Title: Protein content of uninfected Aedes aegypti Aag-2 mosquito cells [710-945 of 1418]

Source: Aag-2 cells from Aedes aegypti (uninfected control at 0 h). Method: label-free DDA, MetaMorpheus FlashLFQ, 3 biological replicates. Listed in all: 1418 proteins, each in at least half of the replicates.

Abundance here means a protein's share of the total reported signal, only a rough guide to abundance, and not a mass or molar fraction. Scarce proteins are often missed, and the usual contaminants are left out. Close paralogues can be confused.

MG-160, putative (5568501): 270 ppm; NADH dehydrogenase [ubiquinone] 1 beta subcomplex subunit 8, mitochondrial (5567821): 270 ppm; Eukaryotic peptide chain release factor subunit 1 (5575273): 270 ppm; ER membrane protein complex subunit 1 (5578986): 270 ppm; 26S proteasome non-ATPase regulatory subunit 8 (5576100): 270 ppm; DNA replication licensing factor MCM6 (5580252): 270 ppm; Alpha-actinin (5568986): 270 ppm; C2H2-type domain-containing protein (5572229): 270 ppm; Serine/threonine-protein phosphatase (5563955): 270 ppm; Serine Protease Inhibitor (serpin) likely cleavage at K/R. Transcript A (5569575): 270 ppm; H15 domain-containing protein (110681470): 270 ppm; Multidrug resistance protein 2 (ATP-binding cassette protein c) (5565387): 270 ppm; Protein unc-45 homolog B (5571585): 270 ppm; Uncharacterized protein (5571315): 270 ppm; Uncharacterized protein (5566864): 270 ppm; Calnexin (5579514): 270 ppm; Gamma-soluble NSF attachment protein (5573548): 270 ppm; Ribosomal protein S6 kinase (S6K): 270 ppm.
Uncharacterized protein (5564363): 260 ppm; Tryptophanyl-tRNA synthetase (5578144): 260 ppm; Cytosolic Fe-S cluster assembly factor Nubp1 homolog (Nubp1): 260 ppm; Uncharacterized protein (5563578): 260 ppm; RRM domain-containing protein (5576560): 260 ppm; Uncharacterized protein (5578276): 260 ppm; Heterogeneous nuclear ribonucleoprotein (5569595): 260 ppm; Uncharacterized protein (5564039): 260 ppm; Dynein heavy chain (5568788): 260 ppm; AAEL005214-PA (AaeL_AAEL005214): 260 ppm; Poly [ADP-ribose] polymerase (5575412): 260 ppm; Uncharacterized protein (5572989): 260 ppm; Uncharacterized protein (5580058): 260 ppm; Protein-L-isoaspartate O-methyltransferase (AaeL_AAEL001465): 260 ppm; Molybdopterin cofactor sulfurase (mosc) (5564011): 260 ppm; Fatty acid desaturase, putative (5577524): 260 ppm; mannose-1-phosphate guanylyltransferase (5570068): 260 ppm; Hydroxymethylglutaryl-CoA lyase (5573392): 250 ppm.
RNA helicase (5570686): 250 ppm; DNA repair protein xp-e (5574598): 250 ppm; Microtubule-actin cross-linking factor 1 (5576237): 250 ppm; DUF1907 domain-containing protein (5567118): 250 ppm; Hydroxyacyl dehydrogenase (5571804): 250 ppm; Mothers against decapentaplegic homolog (5566648): 250 ppm; Endoplasmic reticulum resident protein (ERp44), putative (5578806): 250 ppm; Loquacious (5570958): 250 ppm; Large ribosomal subunit protein mL44 (5570225): 250 ppm; AAEL009490-PA (AaeL_AAEL009490): 250 ppm; Small nuclear ribonucleoprotein Sm D2 (5572581): 240 ppm; Sec16_C domain-containing protein (5576935): 240 ppm; Uncharacterized protein (5569157): 240 ppm; Uncharacterized protein (5575043): 240 ppm; Uncharacterized protein (5571446): 240 ppm; Vesicular mannose-binding lectin (5573534): 240 ppm; Carnitine o-acyltransferase (5569339): 240 ppm; Lethal(2)essential for life protein, l2efl (5577717): 240 ppm.
AAEL001875-PA (AAEL801246): 240 ppm; Lethal(2)essential for life protein, l2efl (5573687): 240 ppm; AAEL002381-PA (AaeL_AAEL002381): 240 ppm; Serine/threonine-protein phosphatase (5580325): 240 ppm; AP complex subunit beta (5575109): 240 ppm; Dolichyl-phosphate beta-glucosyltransferase (5576963): 240 ppm; Uncharacterized protein (5564775): 230 ppm; Uncharacterized protein (5564744): 230 ppm; NADH dehydrogenase [ubiquinone] 1 beta subcomplex subunit 10 (5572650): 230 ppm; ZZ-type domain-containing protein (5577342): 230 ppm; Uncharacterized protein (5573712): 230 ppm; AAEL006552-PA (AaeL_AAEL006552): 230 ppm; Annexin (5566467): 230 ppm; ATP-binding cassette sub-family F member 2 (5574167): 230 ppm; Butyryl-CoA dehydrogenase (5577139): 230 ppm; BAT2_N domain-containing protein (5579840): 230 ppm; Transmembrane trafficking protein (5567722): 230 ppm; Uncharacterized protein (5573091): 230 ppm.
Complex I-B17 (5571429): 230 ppm; NTF2-related export protein (5572383): 230 ppm; Uncharacterized protein (5580285): 230 ppm; Mitochondrial import inner membrane translocase subunit TIM44 (5576864): 230 ppm; Sulfide quinone reductase (5573581): 230 ppm; Prefoldin, subunit, putative (5576420): 230 ppm; Diazepam binding inhibitor, putative (5578729): 230 ppm; Probable prefoldin subunit 6 (5568602): 230 ppm; Glutamate--cysteine ligase (AaeL_AAEL008105): 230 ppm; Large ribosomal subunit protein eL38 (RpL38): 220 ppm; E3 SUMO-protein ligase RanBP2 (5572553): 220 ppm; Cysteinylglycine-S-conjugate dipeptidase (5577354): 220 ppm; Heat shock protein 83 (5573731): 220 ppm; Malic enzyme (AaeL_AAEL001091): 220 ppm; Uncharacterized protein (5573606): 220 ppm; RRM domain-containing protein (5564907): 220 ppm; UTP--glucose-1-phosphate uridylyltransferase (5566725): 220 ppm; RING-type domain-containing protein (5575019): 220 ppm.
Uncharacterized protein (5577491): 220 ppm; V-type proton ATPase subunit G (5568880): 220 ppm; DUF4211 domain-containing protein (5569142): 220 ppm; NADH dehydrogenase [ubiquinone] iron-sulfur protein 3, mitochondrial (5573990): 220 ppm; DNA-directed RNA polymerase subunit beta (2.368763e+07): 220 ppm; OMPdecase (5574665): 220 ppm; AAEL006912-PA (AaeL_AAEL006912): 220 ppm; Long-chain-fatty-acid coa ligase (5574220): 220 ppm; Replication protein A C-terminal domain-containing protein (5563946): 220 ppm; Fascin (5578659): 210 ppm; Nuclear pore complex protein (5563712): 210 ppm; Ribosomal RNA small subunit methyltransferase b (sun) (5574643): 210 ppm; Methionine--tRNA ligase, cytoplasmic (5565077): 210 ppm; DNA replication licensing factor MCM2 (5568669): 210 ppm; Putative rna-binding protein musashi/mrna cleavage and polyadenylation factor i complex (A0A0P6ITN4): 210 ppm; Maleylacetoacetate isomerase (5575604): 210 ppm; Tubulin beta chain (B2t): 210 ppm; Replication factor C subunit 1 (5570075): 210 ppm.
Helicase (5569380): 210 ppm; Small nuclear ribonucleoprotein Sm D1 (AaeL_AAEL001382): 210 ppm; Uncharacterized protein (5565257): 210 ppm; V-type proton ATPase subunit a (5578943): 210 ppm; ATP-binding cassette sub-family A member 3, putative (5576678): 210 ppm; Galectin (5579108): 210 ppm; glutamyl aminopeptidase (5568916): 210 ppm; Protein tyrosine phosphatase, non-receptor type nt1 (5572983): 210 ppm; B3_4 domain-containing protein (5567351): 210 ppm; Uncharacterized protein (5570968): 210 ppm; Uncharacterized protein (5577713): 210 ppm; ATP-dependent 6-phosphofructokinase (5568472): 210 ppm; Histone domain-containing protein (1.106783e+08): 210 ppm; glutaryl-CoA dehydrogenase (ETF) (5565282): 210 ppm; Uncharacterized protein (5570869): 210 ppm; Rap1 GTPase-gdp dissociation stimulator (5569620): 210 ppm; Putative nuclear transport receptor ranbp7/ranbp8 importin beta superfamily (5571444): 210 ppm; 3-hydroxyisobutyryl-CoA hydrolase, mitochondrial (1.106805e+08): 210 ppm.
GDP-mannose pyrophosphorylase A (5575533): 210 ppm; Uncharacterized protein (5570954): 210 ppm; DUF1394 domain-containing protein (5568120): 210 ppm; Constitutive coactivator of peroxisome proliferator-activated receptor gamma (1.106778e+08): 200 ppm; Putative serine/threonine protein phosphatase 2a regulatory subunit (5570245): 200 ppm; SdrD_B domain-containing protein (5573478): 200 ppm; Isoleucyl-tRNA synthetase (5576333): 200 ppm; Vacuolar protein sorting-associated protein 35 (5577802): 200 ppm; Uncharacterized protein (5579170): 200 ppm; YTH domain protein (5566678): 200 ppm; Uncharacterized protein (5577326): 200 ppm; palmitoyl-protein hydrolase (5572119): 200 ppm; Splicing factor 3B subunit 3 (5575759): 200 ppm; Lysine--tRNA ligase (5565025): 200 ppm; NADH:ubiquinone oxidoreductase NDUFV2/24 kDa subunit (5566654): 200 ppm; Ribose-phosphate diphosphokinase (5564225): 200 ppm; ATP synthase subunit (5568078): 200 ppm; 39S mitochondrial ribosomal protein L37 (5576132): 200 ppm.
Uncharacterized protein (5567391): 200 ppm; Ran GTPase-activating protein (5569705): 200 ppm; Isochorismatase domain-containing protein 1 (AaeL_AAEL008454): 200 ppm; Ankyrin 2,3/unc44 (5578031): 200 ppm; Transmembrane 9 superfamily member (5575702): 200 ppm; Fragile X mental retardation syndrome-related protein 1, putative (5571798): 200 ppm; Transport and Golgi organization protein 1 (5575670): 200 ppm; Putative splicing factor 3b subunit 2 (A0A0P6K0R8): 200 ppm; Uncharacterized protein (5577365): 200 ppm; GATOR complex protein SEC13 (5576003): 200 ppm; Arp2/3 complex 34 kDa subunit (5572799): 190 ppm; MICAL-like protein 1 (5568663): 190 ppm; Aha1_N domain-containing protein (5567131): 190 ppm; AAEL006788-PA (5579952): 190 ppm; SHSP domain-containing protein (5568331): 190 ppm; PlsC domain-containing protein (5573302): 190 ppm; RNA helicase (5571507): 190 ppm; Activator 1 subunit 5 (5571978): 190 ppm.
Tubulin-specific chaperone D (5566305): 190 ppm; Nuclear protein localization (5567399): 190 ppm; Flap endonuclease 1 (Fen1): 190 ppm; Dipeptidyl peptidase 3 (5576366): 190 ppm; Uncharacterized protein (5568914): 190 ppm; RPB5 homolog (5574369): 190 ppm; Acyl carrier protein (AaeL_AAEL010611): 190 ppm; Signal recognition particle subunit SRP68 (5572847): 190 ppm; N-terminal methionine N(alpha)-acetyltransferase NatE (AaeL_AAEL005709): 190 ppm; Small nuclear ribonucleoprotein G (5570989): 190 ppm; 39S ribosomal protein L15, mitochondrial (5578116): 190 ppm; Signal recognition particle subunit SRP72 (5578008): 190 ppm; AAEL007717-PA (AaeL_AAEL007717): 180 ppm; RNA cytidine acetyltransferase (5568030): 180 ppm; SHC SH2 domain-containing protein (5573181): 180 ppm; Tr-type G domain-containing protein (110681137): 180 ppm; FACT complex subunit SSRP1 (5574782): 180 ppm; AAEL008697-PA (AaeL_AAEL008697): 180 ppm.
DUF3456 domain-containing protein (5577105): 180 ppm; Sulfotransferase domain-containing protein (5571203): 180 ppm; Importin subunit alpha (5575103): 180 ppm; Eukaryotic translation initiation factor 3 subunit B (eIF3-S9): 180 ppm; Tyrosine transporter (5569868): 180 ppm; E3 ubiquitin protein ligase (5566283): 180 ppm; Putative permease of the major facilitator superfamily protein (5576993): 180 ppm; RRM domain-containing protein (5571690): 180 ppm; Uncharacterized protein (5567158): 180 ppm; Vesicle-associated membrane protein 7 (5564010): 180 ppm; ADP-ribosylation factor (5565060): 180 ppm; Uncharacterized protein (5571322): 180 ppm; Glutaredoxin-related protein 5, mitochondrial (5568553): 180 ppm; IRF-2BP1_2 domain-containing protein (5569285): 180 ppm; Thioredoxin domain-containing protein (5564627): 180 ppm; Uncharacterized protein (5564048): 180 ppm; Vacuolar protein sorting-associated protein 26 (5577049): 180 ppm; Pre-mRNA-splicing factor 38 (AaeL_AAEL017400): 180 ppm.
PRA1 family protein (AaeL_AAEL001930): 180 ppm; F-actin-capping protein subunit alpha (5578596): 180 ppm; Peptidyl-prolyl cis-trans isomerase (5578206): 180 ppm; Calcium channel flower (5567464): 180 ppm; Uncharacterized protein (5570976): 180 ppm; Leucine-rich immune protein (Coil-less) (5572561): 180 ppm; Uncharacterized protein (23687671): 170 ppm; Protein wntless (5569696): 170 ppm; DNA-directed RNA polymerase subunit (2.368778e+07): 170 ppm; 53-BP1_Tudor domain-containing protein (5578745): 170 ppm; Isocitrate dehydrogenase (5572925): 170 ppm; Ribonucloprotein (5577910): 170 ppm; Polysacc_synt_4 domain-containing protein (5570671): 170 ppm; Huntingtin-interacting protein HYPK (Q1HRA7): 170 ppm; Uncharacterized protein (2.368766e+07): 170 ppm; Torsin a (5564767): 170 ppm; Uncharacterized protein (5566727): 170 ppm; UDP-glucuronosyltransferase (5573284): 170 ppm.
Uncharacterized protein (5580241): 170 ppm; DNA replication licensing factor MCM7 (5567850): 170 ppm; Kinesin-like protein (5575758): 170 ppm; AAEL002986-PA (AaeL_AAEL002986): 170 ppm; Vinculin (5567126): 170 ppm; ABC-type heme transporter ABCB6 (5570148): 170 ppm; dTMP kinase (5569622): 170 ppm; LisH domain-containing protein (5573755): 170 ppm; Protein alan shepard (5565828): 170 ppm; Actin (5575287): 170 ppm; Protein zwilch (110675460): 170 ppm; Amidophosphoribosyltransferase (5578623): 170 ppm; Putative mrna cleavage factor i subunit/cpsf subunit (23687584): 170 ppm; Leucyl aminopeptidase, putative (5576737): 170 ppm; Uncharacterized protein (5569735): 170 ppm; Transcription termination factor 2 (5567894): 170 ppm; Ras-like protein 1 (5575808): 170 ppm; Uncharacterized protein (5570907): 170 ppm.
Asp_Arg_Hydrox domain-containing protein (5566108): 170 ppm; MOG interacting and ectopic P-granules protein 1 (5563839): 170 ppm.